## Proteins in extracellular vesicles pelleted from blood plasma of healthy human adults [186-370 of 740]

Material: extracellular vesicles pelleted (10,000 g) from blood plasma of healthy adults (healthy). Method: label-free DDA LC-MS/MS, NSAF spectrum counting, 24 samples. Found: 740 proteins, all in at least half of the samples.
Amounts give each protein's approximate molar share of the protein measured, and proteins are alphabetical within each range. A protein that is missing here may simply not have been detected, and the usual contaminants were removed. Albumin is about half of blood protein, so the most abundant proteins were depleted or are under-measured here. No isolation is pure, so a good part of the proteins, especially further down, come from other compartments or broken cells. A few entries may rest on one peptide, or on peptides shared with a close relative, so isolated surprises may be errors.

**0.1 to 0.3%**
Symbol	Protein name	Usual location
A2M	Alpha-2-macroglobulin	secreted
ACTR3	Actin-related protein 3	cytoplasm and cytoskeleton
APOL1	Apolipoprotein L1	secreted
APOM	Apolipoprotein M	secreted
ARHGDIA	Rho GDP-dissociation inhibitor 1	cytoplasm
ARPC2	Actin-related protein 2/3 complex subunit 2	cytoplasm and cytoskeleton
ARPC3	Actin-related protein 2/3 complex subunit 3	cytoplasm and cytoskeleton
ARPC4	Actin-related protein 2/3 complex subunit 4	cytoplasm and cytoskeleton
ARPC5	Actin-related protein 2/3 complex subunit 5	cytoplasm and cytoskeleton
BIN2	Bridging integrator 2	cytoplasm and cell projection
BRK1	Protein BRICK1	cytoplasm and cytoskeleton
CALR	Calreticulin	endoplasmic reticulum and cytoplasm
CAPNS1	Calpain small subunit 1	cytoplasm and cell membrane
CAPZA1	F-actin-capping protein subunit alpha-1	cytoplasm and cytoskeleton
CFHR2	Complement factor H-related protein 2	secreted
CLEC3B	Tetranectin	secreted
CNN2	Calponin-2	
CORO1A	Coronin-1A	cytoplasm and cytoskeleton
DSTN	Destrin	
DYNLL1	Dynein light chain 1, cytoplasmic	cytoplasm and cytoskeleton
ENO1	Alpha-enolase	cytoplasm and cell membrane
F11R	Junctional adhesion molecule A	cell junction and tight junction
FERMT3	Fermitin family homolog 3	cell projection and podosome
GNAI2	Guanine nucleotide-binding protein G(i) subunit alpha-2	cytoplasm and cytoskeleton
GNAQ	Guanine nucleotide-binding protein G(q) subunit alpha	cell membrane and Golgi
GNB2	Guanine nucleotide-binding protein G(I)/G(S)/G(T) subunit beta-2	cytoplasm and perinuclear region
GPX1	Glutathione peroxidase 1	cytoplasm and mitochondrion
GPX3	Glutathione peroxidase 3	secreted
GSN	Gelsolin	cytoplasm and cytoskeleton
GYPA	Glycophorin-A	cell membrane
HBG1	Hemoglobin subunit gamma-1	
HSPE1	10 kDa heat shock protein, mitochondrial	mitochondrion
ICAM2	Intercellular adhesion molecule 2	membrane and cell projection
IGHV3-43	Immunoglobulin heavy variable 3-43	secreted and cell membrane
IGHV4-28	Immunoglobulin heavy variable 4-28	secreted and cell membrane
KNG1	Kininogen-1	secreted and extracellular space
LDHA	L-lactate dehydrogenase A chain	cytoplasm
LUM	Lumican	secreted and extracellular space
MPIG6B	Megakaryocyte and platelet inhibitory receptor G6b	endoplasmic reticulum and Golgi
P0DOX2	Immunoglobulin alpha-2 heavy chain	secreted and cell membrane
PKM	Pyruvate kinase PKM	cytoplasm and nucleus
PLG	Plasminogen	secreted
PLP2	Proteolipid protein 2	membrane
PPIB	Peptidyl-prolyl cis-trans isomerase B	virion and endoplasmic reticulum
PRDX1	Peroxiredoxin-1	cytoplasm and melanosome
RAB10	Ras-related protein Rab-10	cytoplasmic vesicle membrane and Golgi
RAB1A	Ras-related protein Rab-1A	Golgi and endoplasmic reticulum
RAB1B	Ras-related protein Rab-1B	cytoplasm and membrane
RAB7A	Ras-related protein Rab-7a	cytoplasmic vesicle and phagosome membrane
RAB8A	Ras-related protein Rab-8A	cell membrane and Golgi
RAC1	Ras-related C3 botulinum toxin substrate 1	cell membrane and melanosome
RAP2B	Ras-related protein Rap-2b	recycling endosome membrane
RHOC	Rho-related GTP-binding protein RhoC	cell membrane and cleavage furrow
SERPINB1	Leukocyte elastase inhibitor	secreted and cytoplasm
SH3BGRL2	SH3 domain-binding glutamic acid-rich-like protein 2	nucleus
SNAP23	Synaptosomal-associated protein 23	cell membrane and synapse
SOD2	Superoxide dismutase [Mn], mitochondrial	mitochondrion
SRGN	Serglycin	cytoplasmic granule and cytolytic granule
TPM1	Tropomyosin alpha-1 chain	cytoplasm and cytoskeleton
TUBA1C	Tubulin alpha-1C chain	cytoplasm and cytoskeleton
YWHAQ	14-3-3 protein theta	cytoplasm

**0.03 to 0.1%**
Gene	Protein	Usual location
ACTBL2	Beta-actin-like protein 2	cytoplasm and cytoskeleton
ACTC1	Actin, alpha cardiac muscle 1	cytoplasm and cytoskeleton
ACTN1	Alpha-actinin-1	cytoplasm and cytoskeleton
ACTR2	Actin-related protein 2	cytoplasm and cytoskeleton
ADIPOQ	Adiponectin	secreted
AFM	Afamin	secreted
ALAD	Delta-aminolevulinic acid dehydratase	cytoplasm and cytosol
ALDOC	Fructose-bisphosphate aldolase C	
ANXA7	Annexin A7	
APRT	Adenine phosphoribosyltransferase	cytoplasm
ARPC1B	Actin-related protein 2/3 complex subunit 1B	cytoplasm and cytoskeleton
ATP5F1A	ATP synthase F(1) complex subunit alpha, mitochondrial	mitochondrion and cell membrane
ATP5F1B	ATP synthase F(1) complex subunit beta, mitochondrial	mitochondrion
BSG	Basigin	melanosome and cell membrane
C1QA	Complement C1q subcomponent subunit A	secreted and cell surface
C1R	Complement C1r subcomponent	secreted and cell surface
C1S	Complement C1s subcomponent	secreted and cell surface
C3	Complement C3	secreted and cell surface
C4BPB	C4b-binding protein beta chain	secreted
C8G	Complement component C8 gamma chain	secreted and target cell membrane
C9	Complement component C9	secreted and target cell membrane
CANX	Calnexin	endoplasmic reticulum and mitochondrion
CAPZA2	F-actin-capping protein subunit alpha-2	
CAT	Catalase	peroxisome
CD226	CD226 antigen	cell membrane
CD47	Leukocyte surface antigen CD47	cell membrane
CFB	Complement factor B	secreted and cell surface
CFH	Complement factor H	secreted
CFHR1	Complement factor H-related protein 1	secreted
CFI	Complement factor I	secreted and extracellular space
CHMP6	Charged multivesicular body protein 6	endomembrane system and endosome membrane
CLIC4	Chloride intracellular channel protein 4	cytoplasm and cytoskeleton
CMTM5	CKLF-like MARVEL transmembrane domain-containing protein 5	membrane
CMTM6	CKLF-like MARVEL transmembrane domain-containing protein 6	cell membrane and early endosome membrane
CORO1C	Coronin-1C	cell membrane and cell projection
CP	Ceruloplasmin	secreted
CPN2	Carboxypeptidase N subunit 2	secreted
CS	Citrate synthase, mitochondrial	mitochondrion
CSRP1	Cysteine and glycine-rich protein 1	nucleus
CYB5R3	NADH-cytochrome b5 reductase 3	endoplasmic reticulum and mitochondrion
CYCS	Cytochrome c	mitochondrion
EEF1B2	Elongation factor 1-beta	
EHD3	EH domain-containing protein 3	recycling endosome membrane and cell membrane
EIF5A	Eukaryotic translation initiation factor 5A-1	cytoplasm and nucleus
ENDOD1	Endonuclease domain-containing 1 protein	secreted
EPB42	Protein 4.2	cell membrane and cytoplasm
F12	Coagulation factor XII	secreted
F13A1	Coagulation factor XIII A chain	cytoplasm and secreted
FABP5	Fatty acid-binding protein 5	cytoplasm and nucleus
FHL1	Four and a half LIM domains protein 1	cytoplasm and nucleus
GDI1	Rab GDP dissociation inhibitor alpha	cytoplasm and Golgi
GLIPR2	Golgi-associated plant pathogenesis-related protein 1	Golgi
GP5	Platelet glycoprotein V	membrane
GRB2	Growth factor receptor-bound protein 2	nucleus and cytoplasm
HABP2	Factor VII-activating protease	secreted
HSPA5	Endoplasmic reticulum chaperone BiP	endoplasmic reticulum and melanosome
HSPA8	Heat shock cognate 71 kDa protein	cytoplasm and melanosome
IDH2	Isocitrate dehydrogenase [NADP], mitochondrial	mitochondrion
IGFALS	Insulin-like growth factor-binding protein complex acid labile subunit	secreted and extracellular space
ITGB1	Integrin beta-1	cell membrane and cell projection
ITIH1	Inter-alpha-trypsin inhibitor heavy chain H1	secreted
ITIH2	Inter-alpha-trypsin inhibitor heavy chain H2	secreted
ITIH4	Inter-alpha-trypsin inhibitor heavy chain H4	secreted
LASP1	LIM and SH3 domain protein 1	cytoplasm and cell cortex
LAT	Linker for activation of T-cells family member 1	cell membrane
LBP	Lipopolysaccharide-binding protein	secreted and cytoplasmic granule membrane
LGALS1	Galectin-1	secreted and extracellular space
LY6G6F	Lymphocyte antigen 6 complex locus protein G6f	cell membrane
LYPLA1	Acyl-protein thioesterase 1	cytoplasm and cell membrane
MAPRE1	Microtubule-associated protein RP/EB family member 1	cytoplasm and cytoskeleton
MAPRE2	Microtubule-associated protein RP/EB family member 2	cytoplasm and cytoskeleton
MDH1	Malate dehydrogenase, cytoplasmic	cytoplasm and cytosol
MGLL	Monoglyceride lipase	cytoplasm and cytosol
MSN	Moesin	cell membrane and cytoplasm
MT-CO2	Cytochrome c oxidase subunit 2	mitochondrion
MYCT1	Myc target protein 1	nucleus
NAP1L1	Nucleosome assembly protein 1-like 1	nucleus and melanosome
NME1	Nucleoside diphosphate kinase A	cytoplasm and nucleus
NME2	Nucleoside diphosphate kinase B	cytoplasm and cell projection
PDCD10	Programmed cell death protein 10	cytoplasm and Golgi
PDIA3	Protein disulfide-isomerase A3	endoplasmic reticulum and melanosome
PDIA6	Protein disulfide-isomerase A6	endoplasmic reticulum and cell membrane
PGK1	Phosphoglycerate kinase 1	cytoplasm and cytosol
PGLYRP2	N-acetylmuramoyl-L-alanine amidase	secreted and membrane
PNP	Purine nucleoside phosphorylase	cytoplasm
PPIF	Peptidyl-prolyl cis-trans isomerase F, mitochondrial	mitochondrion
PRDX3	Thioredoxin-dependent peroxide reductase, mitochondrial	mitochondrion and cytoplasm
PRDX5	Peroxiredoxin-5, mitochondrial	mitochondrion and cytoplasm
PRKAR1A	cAMP-dependent protein kinase type I-alpha regulatory subunit	cell membrane
PROS1	Vitamin K-dependent protein S	secreted
PSMA2	Proteasome subunit alpha type-2	cytoplasm and nucleus
PSMA3	Proteasome subunit alpha type-3	cytoplasm and nucleus
PSMB2	Proteasome subunit beta type-2	cytoplasm and nucleus
RAB11A	Ras-related protein Rab-11A	cell membrane and endosome membrane
RAB14	Ras-related protein Rab-14	recycling endosome and early endosome membrane
RAB5C	Ras-related protein Rab-5C	cell membrane and early endosome membrane
RHOB	Rho-related GTP-binding protein RhoB	late endosome membrane and cell membrane
SELP	P-selectin	cell membrane
SERPINA4	Kallistatin	secreted
SERPINA5	Plasma serine protease inhibitor	secreted and extracellular space
SERPINA6	Corticosteroid-binding globulin	secreted
SERPINA7	Thyroxine-binding globulin	secreted
SERPIND1	Heparin cofactor 2	
SERPINF1	Pigment epithelium-derived factor	secreted and melanosome
SH3BGRL	Adapter SH3BGRL	cytoplasm and cytosol
SLC25A5	ADP/ATP translocase 2	mitochondrion and membrane
SLC2A1	Solute carrier family 2, facilitated glucose transporter member 1	cell membrane and melanosome
SLC2A3	Solute carrier family 2, facilitated glucose transporter member 3	cell membrane and perikaryon
SMIM1	Small integral membrane protein 1	cell membrane
SRC	Proto-oncogene tyrosine-protein kinase Src	cell membrane and mitochondrion
SRI	Sorcin	cytoplasm and sarcoplasmic reticulum membrane
STX11	Syntaxin-11	membrane and Golgi
SURF4	Surfeit locus protein 4	endoplasmic reticulum and Golgi
TALDO1	Transaldolase	nucleus and cytoplasm
TBCA	Tubulin-specific chaperone A	cytoplasm and cytoskeleton
THBS1	Thrombospondin-1	secreted and cell surface
TMBIM1	Protein lifeguard 3	membrane and lysosome
TREML1	Trem-like transcript 1 protein	cell membrane and cytoplasm
TUBA3C	Tubulin alpha-3C/D chain (TBA3C_HUMAN)	
TUBA8	Tubulin alpha-8 chain	cytoplasm and cytoskeleton
TUBB4B	Tubulin beta-4B chain	cytoplasm and cytoskeleton
TXN	Thioredoxin	nucleus and cytoplasm
VCL	Vinculin	cell membrane and cell junction
WDR1	WD repeat-containing protein 1	cytoplasm and cytoskeleton